# Chlamydomonas reinhardtii Uncharacterized protein (CHLRE_05g231000v5)

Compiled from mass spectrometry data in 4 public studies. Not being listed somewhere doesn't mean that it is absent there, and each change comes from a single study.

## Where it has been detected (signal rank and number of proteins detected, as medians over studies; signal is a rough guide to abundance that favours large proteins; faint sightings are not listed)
- cultured cells: rank 4600 of 9200 (2 studies, 4400 to 4800)

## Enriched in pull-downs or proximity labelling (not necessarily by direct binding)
- anti-HA pull-downs from Chlamydomonas reinhardtii cells; HA-tagged uL5 pull-down (chloramphenicol) vs untagged control pull-down: quantified only in uL5 chloramphenicol (n=3)
- anti-HA pull-downs of plastid ribosomes (uL5c-HA) from Chlamydomonas reinhardtii CC-1690 cells vs anti-HA pull-downs from Chlamydomonas reinhardtii CC-1690 cells without HA-tagged protein; uL5c-HA pull-down vs untagged control, both at 25 °C: quantified only in L5-HA 25C (n=3)